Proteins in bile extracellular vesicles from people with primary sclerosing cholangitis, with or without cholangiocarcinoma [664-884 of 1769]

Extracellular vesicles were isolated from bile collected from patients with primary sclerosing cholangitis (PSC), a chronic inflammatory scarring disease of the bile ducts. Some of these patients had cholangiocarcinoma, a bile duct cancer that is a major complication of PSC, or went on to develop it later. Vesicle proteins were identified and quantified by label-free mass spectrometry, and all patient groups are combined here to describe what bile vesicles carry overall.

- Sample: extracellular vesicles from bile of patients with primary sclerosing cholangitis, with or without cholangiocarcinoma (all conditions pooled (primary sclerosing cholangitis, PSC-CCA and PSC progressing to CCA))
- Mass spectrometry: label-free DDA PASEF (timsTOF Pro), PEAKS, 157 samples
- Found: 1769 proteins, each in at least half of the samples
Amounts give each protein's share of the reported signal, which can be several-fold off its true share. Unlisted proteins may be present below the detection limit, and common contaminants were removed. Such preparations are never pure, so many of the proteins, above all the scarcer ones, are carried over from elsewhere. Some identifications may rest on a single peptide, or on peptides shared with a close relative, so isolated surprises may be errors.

FER1L6 [Q2WGJ9]: 94 ppm, found in 155 of 157; TRAP1 [Q12931]: 94 ppm, found in 156 of 157; SSR4 [P51571]: 94 ppm, found in 153 of 157; AP2A2 [O94973]: 94 ppm, found in 148 of 157; OCIAD1 [Q9NX40]: 94 ppm, found in 156 of 157; PLGRKT [Q9HBL7]: 94 ppm, found in 152 of 157; IGF2R [P11717]: 94 ppm, found in 151 of 157; SRPRB [Q9Y5M8]: 93 ppm, found in 145 of 157.
PSMD2 [Q13200]: 93 ppm, found in 141 of 157; CYB5A [P00167]: 93 ppm, found in 139 of 157; PPIA [P62937]: 93 ppm, found in 148 of 157; WDR1 [O75083]: 93 ppm, found in 141 of 157; CRAT [P43155]: 92 ppm, found in 153 of 157; GLIPR2 [Q9H4G4]: 92 ppm, found in 149 of 157; HM13 [Q8TCT9]: 92 ppm, found in 147 of 157; GSTK1 [Q9Y2Q3]: 92 ppm, found in 143 of 157.
IGKV2-24 [A0A0C4DH68]: 92 ppm, found in 151 of 157; GALNT3 [Q14435]: 92 ppm, found in 146 of 157; GSTP1 [P09211]: 91 ppm, found in 140 of 157; PPA1 [Q15181]: 91 ppm, found in 146 of 157; ALCAM [Q13740]: 91 ppm, found in 151 of 157; DDX39B [Q13838]: 91 ppm, found in 138 of 157; NEK9 [Q8TD19]: 91 ppm, found in 150 of 157; SF3B3 [Q15393]: 91 ppm, found in 149 of 157.
LCN2 [P80188]: 90 ppm, found in 138 of 157; DCTN1 [Q14203]: 90 ppm, found in 145 of 157; TMED5 [Q9Y3A6]: 90 ppm, found in 138 of 157; RHOA [P61586]: 89 ppm, found in 143 of 157; SPCS2 [Q15005]: 89 ppm, found in 142 of 157; GALE [Q14376]: 88 ppm, found in 128 of 157; SDHB [P21912]: 88 ppm, found in 140 of 157; ACADM [P11310]: 88 ppm, found in 156 of 157.
SLC3A2 [P08195]: 88 ppm, found in 155 of 157; USP14 [P54578]: 88 ppm, found in 143 of 157; CAPZB [P47756]: 88 ppm, found in 153 of 157; RPL5 [P46777]: 88 ppm, found in 150 of 157; ERO1A [Q96HE7]: 88 ppm, found in 151 of 157; CFL1 [P23528]: 88 ppm, found in 141 of 157; MAN2A1 [Q16706]: 88 ppm, found in 154 of 157; RPL35A [P18077]: 87 ppm, found in 149 of 157.
RPS18 [P62269]: 87 ppm, found in 147 of 157; TM9SF4 [Q92544]: 87 ppm, found in 139 of 157; CNDP2 [Q96KP4]: 87 ppm, found in 133 of 157; CUL3 [Q13618]: 87 ppm, found in 145 of 157; HSPH1 [Q92598]: 87 ppm, found in 154 of 157; GMDS [O60547]: 87 ppm, found in 137 of 157; CD177 [Q8N6Q3]: 87 ppm, found in 147 of 157; SLC2A1 [P11166]: 87 ppm, found in 141 of 157.
STXBP2 [Q15833]: 86 ppm, found in 154 of 157; SEC22B [O75396]: 86 ppm, found in 131 of 157; HMOX2 [P30519]: 86 ppm, found in 154 of 157; PRKAA1 [Q13131]: 86 ppm, found in 140 of 157; PSMD5 [Q16401]: 86 ppm, found in 151 of 157; MBL2 [P11226]: 86 ppm, found in 153 of 157; PSMB4 [P28070]: 86 ppm, found in 143 of 157; GAPDHS [O14556]: 86 ppm, found in 134 of 157.
TMEM205 [Q6UW68]: 86 ppm, found in 146 of 157; PADI4 [Q9UM07]: 85 ppm, found in 141 of 157; LDHB [P07195]: 85 ppm, found in 141 of 157; HSD17B2 [P37059]: 85 ppm, found in 147 of 157; ATP6V0A1 [Q93050]: 85 ppm, found in 145 of 157; ARL8B [Q9NVJ2]: 85 ppm, found in 143 of 157; MTA2 [O94776]: 84 ppm, found in 151 of 157; QSOX1 [O00391]: 84 ppm, found in 147 of 157.
TACSTD2 [P09758]: 84 ppm, found in 155 of 157; MRPL43 [Q8N983]: 84 ppm, found in 146 of 157; LEMD2 [Q8NC56]: 84 ppm; CTRB2 [Q6GPI1]: 83 ppm, found in 132 of 157; DDX3X [O00571]: 83 ppm, found in 151 of 157; GALNT7 [Q86SF2]: 83 ppm, found in 148 of 157; C8B [P07358]: 82 ppm, found in 145 of 157; SFXN3 [Q9BWM7]: 82 ppm, found in 138 of 157.
TRIM21 [P19474]: 82 ppm, found in 145 of 157; IDH2 [P48735]: 82 ppm, found in 135 of 157; PRDX2 [P32119]: 82 ppm, found in 137 of 157; FCER1G [P30273]: 81 ppm; PSME1 [Q06323]: 81 ppm, found in 144 of 157; DDX1 [Q92499]: 81 ppm, found in 150 of 157; HLA-C [P10321]: 81 ppm, found in 130 of 157; PTGFRN [Q9P2B2]: 81 ppm, found in 147 of 157.
HSPD1 [P10809]: 81 ppm, found in 144 of 157; ACSL5 [Q9ULC5]: 81 ppm, found in 146 of 157; FGL1 [Q08830]: 81 ppm, found in 136 of 157; GMPPB [Q9Y5P6]: 80 ppm, found in 150 of 157; LAMP1 [P11279]: 80 ppm, found in 123 of 157; ACTC1 [P68032]: 79 ppm, found in 140 of 157; NNMT [P40261]: 79 ppm, found in 148 of 157; IGHV3-72 [A0A0B4J1Y9]: 79 ppm, found in 152 of 157.
C8A [P07357]: 79 ppm, found in 149 of 157; RAB6A [P20340]: 79 ppm, found in 126 of 157; SLK [Q9H2G2]: 79 ppm, found in 153 of 157; HABP2 [Q14520]: 79 ppm, found in 148 of 157; FNDC3A [Q9Y2H6]: 79 ppm, found in 156 of 157; SCAMP2 [O15127]: 78 ppm, found in 150 of 157; ATP8A1 [Q9Y2Q0]: 78 ppm, found in 151 of 157; CIB1 [Q99828]: 78 ppm, found in 143 of 157.
SLC3A1 [Q07837]: 78 ppm, found in 147 of 157; ATP11A [P98196]: 78 ppm; NARS1 [O43776]: 78 ppm, found in 139 of 157; CA2 [P00918]: 77 ppm, found in 144 of 157; SFXN1 [Q9H9B4]: 77 ppm, found in 139 of 157; GYS1 [P13807]: 77 ppm, found in 148 of 157; CLDN3 [O15551]: 76 ppm, found in 148 of 157; ITLN1 [Q8WWA0]: 76 ppm, found in 139 of 157.
CANT1 [Q8WVQ1]: 76 ppm, found in 145 of 157; IFITM1 [P13164]: 76 ppm, found in 140 of 157; PPP2R1A [P30153]: 76 ppm, found in 138 of 157; AOC3 [Q16853]: 76 ppm, found in 153 of 157; SHROOM3 [Q8TF72]: 76 ppm, found in 148 of 157; BSG [P35613]: 76 ppm, found in 139 of 157; MUC4 [Q99102]: 76 ppm, found in 127 of 157; PSMD7 [P51665]: 75 ppm, found in 152 of 157.
GHITM [Q9H3K2]: 75 ppm, found in 145 of 157; ST13 [P50502]: 75 ppm, found in 150 of 157; GPX1 [P07203]: 75 ppm, found in 136 of 157; TCIRG1 [Q13488]: 75 ppm, found in 147 of 157; ACTR1A [P61163]: 75 ppm, found in 155 of 157; STX4 [Q12846]: 75 ppm, found in 156 of 157; TIMP1 [P01033]: 75 ppm, found in 143 of 157; TMEM87A [Q8NBN3]: 75 ppm, found in 155 of 157.
CR1 [P17927]: 74 ppm, found in 153 of 157; PABPC1 [P11940]: 74 ppm, found in 142 of 157; IARS2 [Q9NSE4]: 74 ppm, found in 147 of 157; NUP210 [Q8TEM1]: 73 ppm, found in 145 of 157; PARP1 [P09874]: 73 ppm, found in 147 of 157; LPCAT3 [Q6P1A2]: 73 ppm, found in 136 of 157; EIF2S3 [P41091]: 73 ppm, found in 147 of 157; HNRNPC [P07910]: 72 ppm, found in 135 of 157.
ARFGEF1 [Q9Y6D6]: 72 ppm, found in 147 of 157; EIF4A1 [P60842]: 72 ppm, found in 125 of 157; LIPF [P07098]: 72 ppm, found in 152 of 157; HSD17B4 [P51659]: 71 ppm, found in 140 of 157; RPL3 [P39023]: 71 ppm, found in 138 of 157; EPB41L1 [Q9H4G0]: 71 ppm, found in 148 of 157; NDUFA10 [O95299]: 71 ppm, found in 153 of 157; NCKAP1 [Q9Y2A7]: 71 ppm, found in 137 of 157.
PDCD6 [O75340]: 71 ppm, found in 130 of 157; IGLV2-8 [P01709]: 70 ppm, found in 130 of 157; ADD2 [P35612]: 70 ppm, found in 139 of 157; BAX [Q07812]: 70 ppm, found in 146 of 157; CAMK2D [Q13557]: 70 ppm, found in 137 of 157; AZGP1 [P25311]: 70 ppm, found in 153 of 157; RPS11 [P62280]: 70 ppm, found in 156 of 157; ERAP1 [Q9NZ08]: 70 ppm, found in 141 of 157.
HNRNPR [O43390]: 70 ppm, found in 148 of 157; PICALM [Q13492]: 70 ppm, found in 147 of 157; AARS1 [P49588]: 70 ppm, found in 149 of 157; HNRNPL [P14866]: 69 ppm, found in 151 of 157; GNAI2 [P04899]: 69 ppm, found in 129 of 157; MLEC [Q14165]: 69 ppm, found in 120 of 157; GPAA1 [O43292]: 69 ppm, found in 155 of 157; RPL36 [Q9Y3U8]: 69 ppm, found in 148 of 157.
FAM151A [Q8WW52]: 69 ppm, found in 127 of 157; LYZ [P61626]: 69 ppm, found in 144 of 157; MYO1E [Q12965]: 68 ppm, found in 144 of 157; COX7A2L [O14548]: 68 ppm, found in 147 of 157; ANKFY1 [Q9P2R3]: 68 ppm, found in 152 of 157; GPI [P06744]: 68 ppm, found in 141 of 157; PLVAP [Q9BX97]: 68 ppm, found in 137 of 157; RPSA [P08865]: 68 ppm, found in 150 of 157.
PLPP1 [O14494]: 68 ppm, found in 138 of 157; SSRP1 [Q08945]: 68 ppm, found in 155 of 157; SORBS3 [O60504]: 68 ppm, found in 143 of 157; H2BC17 [P23527]: 68 ppm, found in 142 of 157; AZU1 [P20160]: 68 ppm, found in 125 of 157; RPL32 [P62910]: 68 ppm, found in 142 of 157; GFUS [Q13630]: 67 ppm, found in 141 of 157; F11R [Q9Y624]: 67 ppm, found in 137 of 157.
ACO1 [P21399]: 67 ppm, found in 147 of 157; CPS1 [P31327]: 66 ppm, found in 155 of 157; NCF2 [P19878]: 66 ppm, found in 146 of 157; VAT1 [Q99536]: 66 ppm, found in 128 of 157; MT-CO2 [P00403]: 66 ppm, found in 106 of 157; TMEM30B [Q3MIR4]: 66 ppm, found in 144 of 157; ATRN [O75882]: 66 ppm, found in 138 of 157; SCCPDH [Q8NBX0]: 66 ppm, found in 155 of 157.
VILL [O15195]: 65 ppm, found in 153 of 157; MRPL44 [Q9H9J2]: 65 ppm, found in 156 of 157; CDIPT [O14735]: 65 ppm, found in 140 of 157; GOLGB1 [Q14789]: 65 ppm, found in 153 of 157; MYO7B [Q6PIF6]: 65 ppm, found in 140 of 157; UGT1A6 [P19224]: 65 ppm, found in 142 of 157; CRP [P02741]: 65 ppm, found in 154 of 157; DHRS3 [O75911]: 64 ppm, found in 148 of 157.
PITPNB [P48739]: 64 ppm, found in 151 of 157; GNAQ [P50148]: 64 ppm, found in 144 of 157; WASHC4 [Q2M389]: 64 ppm, found in 130 of 157; TECR [Q9NZ01]: 64 ppm, found in 146 of 157; EXOC4 [Q96A65]: 63 ppm, found in 152 of 157; EIF3B [P55884]: 63 ppm, found in 138 of 157; ADAM10 [O14672]: 63 ppm, found in 134 of 157; HSD17B12 [Q53GQ0]: 63 ppm, found in 136 of 157.
AGPAT3 [Q9NRZ7]: 63 ppm, found in 141 of 157; TRPM4 [Q8TD43]: 63 ppm, found in 138 of 157; TAP2 [Q03519]: 62 ppm, found in 146 of 157; RAB2A [P61019]: 62 ppm, found in 120 of 157; SERPINH1 [P50454]: 62 ppm, found in 130 of 157; TPM3 [P06753]: 62 ppm, found in 140 of 157; SCAMP3 [O14828]: 62 ppm, found in 134 of 157; CEACAM5 [P06731]: 62 ppm, found in 146 of 157.
SLC9A1 [P19634]: 62 ppm, found in 146 of 157; KPNA6 [O60684]: 62 ppm; ANO6 [Q4KMQ2]: 62 ppm, found in 145 of 157; SFPQ [P23246]: 62 ppm, found in 149 of 157; ADA [P00813]: 62 ppm, found in 153 of 157; C1GALT1C1 [Q96EU7]: 61 ppm, found in 140 of 157; SEC23B [Q15437]: 61 ppm, found in 148 of 157; ERLIN1 [O75477]: 61 ppm, found in 140 of 157.
ARF1 [P84077]: 61 ppm, found in 125 of 157; PA2G4 [Q9UQ80]: 61 ppm, found in 144 of 157; VAC14 [Q08AM6]: 61 ppm, found in 151 of 157; RPL15 [P61313]: 61 ppm, found in 120 of 157; IGHV5-51 [A0A0C4DH38]: 61 ppm, found in 142 of 157; NOMO1 [Q15155]: 61 ppm, found in 138 of 157; ALG5 [Q9Y673]: 60 ppm, found in 144 of 157; CD81 [P60033]: 60 ppm, found in 129 of 157.
AHCY [P23526]: 60 ppm, found in 134 of 157; EEF1G [P26641]: 60 ppm, found in 136 of 157; AK3 [Q9UIJ7]: 60 ppm, found in 152 of 157; NPC1L1 [Q9UHC9]: 60 ppm, found in 138 of 157; A1BG [P04217]: 60 ppm, found in 156 of 157.